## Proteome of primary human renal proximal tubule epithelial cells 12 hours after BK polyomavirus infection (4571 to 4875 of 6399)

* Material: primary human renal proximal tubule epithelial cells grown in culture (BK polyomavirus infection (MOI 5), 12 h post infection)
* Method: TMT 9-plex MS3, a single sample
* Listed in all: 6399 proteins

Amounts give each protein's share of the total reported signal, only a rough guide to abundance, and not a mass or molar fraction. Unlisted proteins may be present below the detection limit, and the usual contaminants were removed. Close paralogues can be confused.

URB2: 27 ppm; LAMA1: 27 ppm; VGLL4: 27 ppm; MED12: 27 ppm; LANCL1: 27 ppm; TMX4: 26 ppm; MRPL43: 26 ppm; IFNGR1: 26 ppm; NEDD4L: 26 ppm; DMD: 26 ppm; MADD: 26 ppm; RAMAC: 26 ppm; MARCHF6: 26 ppm.
DISP1: 26 ppm; XPR1: 26 ppm; KIAA1143: 26 ppm; TAP1: 26 ppm; LDLR: 26 ppm; RRP9: 26 ppm; SENP1: 26 ppm; SH3PXD2A: 26 ppm; ALAS1: 26 ppm; NAGPA: 26 ppm; ZC3HAV1L: 26 ppm; MINDY2: 26 ppm; GEMIN4: 26 ppm.
UPF3B: 26 ppm; GALNT16: 26 ppm; SPIN1: 26 ppm; PCGF2: 26 ppm; TRMT2A: 26 ppm; EXOSC7: 26 ppm; CBFB: 26 ppm; GALT: 26 ppm; DENND5A: 26 ppm; GPR180: 26 ppm; IRAK1: 26 ppm; RCOR3: 26 ppm; TRIM47: 26 ppm.
AUP1: 26 ppm; SECISBP2: 26 ppm; COMMD7: 26 ppm; RAP1B: 26 ppm; LGALS8: 26 ppm; DAP: 26 ppm; ISOC1: 26 ppm; TRAF3: 26 ppm; NOL7: 26 ppm; MED20: 26 ppm; RNF25: 26 ppm; MAP3K2: 26 ppm; IGF1R: 26 ppm.
UHRF2: 26 ppm; ARID4A: 26 ppm; AP1S1: 26 ppm; ARID2: 26 ppm; C2CD2: 26 ppm; CGN: 26 ppm; CDC37L1: 26 ppm; C3orf38: 26 ppm; CASP2: 26 ppm; CSNK2A2: 26 ppm; SH3BP1: 26 ppm; CTU2: 25 ppm; ITFG2: 25 ppm.
FUNDC2: 25 ppm; ABHD17A: 25 ppm; TRAFD1: 25 ppm; UBE2L6: 25 ppm; ACSL6: 25 ppm; CRNKL1: 25 ppm; CTSO: 25 ppm; MAP2K1: 25 ppm; BUD23: 25 ppm; MRPL3: 25 ppm; TAF8: 25 ppm; UNC119B: 25 ppm; FADS1: 25 ppm.
MRPL34: 25 ppm; MYG1: 25 ppm; SMNDC1: 25 ppm; EXOSC4: 25 ppm; TXNRD3: 25 ppm; CCND1: 25 ppm; BRAF: 25 ppm; NUDT14: 25 ppm; TFCP2: 25 ppm; ITGB6: 25 ppm; ATG2B: 25 ppm; MAP1LC3B2: 25 ppm; N4BP1: 25 ppm.
AGAP1: 25 ppm; GOLGA7: 25 ppm; TAF12: 25 ppm; SLC12A9: 25 ppm; IFT46: 25 ppm; CEP192: 25 ppm; MIF4GD: 25 ppm; MGME1: 25 ppm; MED15: 25 ppm; PGAP6: 25 ppm; DCPS: 25 ppm; CNOT4: 25 ppm; ARHGEF17: 25 ppm.
CNNM4: 25 ppm; RTN4IP1: 25 ppm; KHK: 25 ppm; PCBD2: 25 ppm; ATF1: 25 ppm; ECSIT: 25 ppm; C12orf75: 25 ppm; NRBP2: 25 ppm; ZNG1A: 25 ppm; ARMCX1: 25 ppm; HEATR5A: 25 ppm; DVL2: 25 ppm; NOSTRIN: 25 ppm.
PGM5: 25 ppm; SPDL1: 25 ppm; SDCCAG8: 25 ppm; S100A3: 25 ppm; HELLS: 25 ppm; RBM3: 25 ppm; ARAP3: 25 ppm; POLD3: 25 ppm; EIF2B1: 25 ppm; GINS4: 25 ppm; MLYCD: 25 ppm; TMEM131: 25 ppm; TOR1B: 25 ppm.
RAC2: 24 ppm; MB21D2: 24 ppm; PLSCR3: 24 ppm; HARS2: 24 ppm; ERICH5: 24 ppm; TFB1M: 24 ppm; EFNB2: 24 ppm; CHM: 24 ppm; NOP9: 24 ppm; IMP3: 24 ppm; PQBP1: 24 ppm; LIMD2: 24 ppm; MRPL32: 24 ppm.
WDR72: 24 ppm; NOL6: 24 ppm; MTCH1: 24 ppm; ERCC4: 24 ppm; ARSK: 24 ppm; POLR2G: 24 ppm; SLC7A5: 24 ppm; MVB12A: 24 ppm; BLOC1S2: 24 ppm; FAM118B: 24 ppm; TGFB1I1: 24 ppm; STK11IP: 24 ppm; SIAH1: 24 ppm.
MRPL54: 24 ppm; KIF20A: 24 ppm; EIF1AD: 24 ppm; NPTN: 24 ppm; RANBP6: 24 ppm; EHMT2: 24 ppm; TRIP13: 24 ppm; GCSH: 24 ppm; FAF1: 24 ppm; GSTT2: 24 ppm; PYGM: 24 ppm; NDC80: 24 ppm; LNPK: 24 ppm.
BBS2: 24 ppm; H3-3A: 24 ppm; STARD9: 24 ppm; DCAF6: 24 ppm; MYO19: 24 ppm; MRPS18C: 24 ppm; BRK1: 24 ppm; ISG20L2: 24 ppm; DPH1: 24 ppm; USP19: 24 ppm; LTBP3: 24 ppm; TMEM184B: 24 ppm; NVL: 24 ppm.
TAOK2: 24 ppm; CHRD: 24 ppm; CCNY: 24 ppm; FAM117B: 24 ppm; DUSP12: 24 ppm; MAP2K6: 24 ppm; MLLT10: 24 ppm; B3GALT6: 24 ppm; EXOSC9: 24 ppm; NFX1: 24 ppm; TM7SF3: 24 ppm; SECISBP2L: 24 ppm; XPC: 23 ppm.
RAB3C: 23 ppm; BST1: 23 ppm; GPATCH11: 23 ppm; PEX16: 23 ppm; RECQL5: 23 ppm; COX7A2L: 23 ppm; H0Y980: 23 ppm; SLC2A9: 23 ppm; METTL1: 23 ppm; CTIF: 23 ppm; ITGB4: 23 ppm; CTSF: 23 ppm; PCLAF: 23 ppm.
RAD1: 23 ppm; NR3C1: 23 ppm; EMC3: 23 ppm; NFYB: 23 ppm; ZWILCH: 23 ppm; UQCC1: 23 ppm; RPS6KA4: 23 ppm; UFM1: 23 ppm; C19orf47: 23 ppm; NUP160: 23 ppm; ABHD17B: 23 ppm; IMPACT: 23 ppm; NHERF2: 23 ppm.
FBH1: 23 ppm; CDK12: 23 ppm; TRNAU1AP: 23 ppm; ATG4B: 23 ppm; CD99L2: 23 ppm; SLC9A6: 23 ppm; FNTA: 23 ppm; INTS8: 23 ppm; IGSF8: 23 ppm; PPP1R16A: 23 ppm; CWC15: 23 ppm; SBNO1: 23 ppm; PARD6B: 23 ppm.
CMC4: 23 ppm; BTBD2: 23 ppm; CDKN2AIPNL: 23 ppm; BORCS6: 23 ppm; MLST8: 23 ppm; ATP5F1E: 23 ppm; KLHL11: 23 ppm; DCTPP1: 23 ppm; TFEB: 23 ppm; DUSP23: 23 ppm; PLCD3: 23 ppm; TSEN34: 23 ppm; ADO: 23 ppm.
TBCEL: 23 ppm; LSS: 23 ppm; ADAT1: 23 ppm; CNNM3: 23 ppm; CABLES1: 23 ppm; CUL9: 23 ppm; MTRF1L: 23 ppm; RPRD1B: 23 ppm; TRA2A: 23 ppm; UBR3: 23 ppm; ANAPC2: 23 ppm; HSF1: 23 ppm; ATP8A2: 23 ppm.
UPK1B: 23 ppm; FCHSD1: 23 ppm; NOL4L: 23 ppm; ABTB3: 23 ppm; JMY: 23 ppm; PLEK2: 23 ppm; LRRC8A: 23 ppm; ACAP3: 23 ppm; TAF2: 23 ppm; HAUS6: 23 ppm; DNAH5: 23 ppm; CACUL1: 23 ppm; BECN1: 23 ppm.
LSM3: 23 ppm; DDX51: 23 ppm; TRMT1L: 23 ppm; TRAK2: 23 ppm; CHLSN: 23 ppm; CRTC3: 23 ppm; UMAD1: 23 ppm; DDHD2: 23 ppm; IDUA: 23 ppm; NOB1: 23 ppm; RBBP5: 23 ppm; RIOK2: 23 ppm; TEX2: 22 ppm.
DDX20: 22 ppm; DTNB: 22 ppm; COQ3: 22 ppm; HMGCR: 22 ppm; LZTS3: 22 ppm; TCIRG1: 22 ppm; CLEC16A: 22 ppm; PNKD: 22 ppm; ITM2B: 22 ppm; CDK5RAP1: 22 ppm; CKS1B: 22 ppm; MORF4L2: 22 ppm; PREB: 22 ppm.
UBAC2: 22 ppm; PHF2: 22 ppm; ATP5F1D: 22 ppm; VPS33B: 22 ppm; CAMLG: 22 ppm; CSTF2: 22 ppm.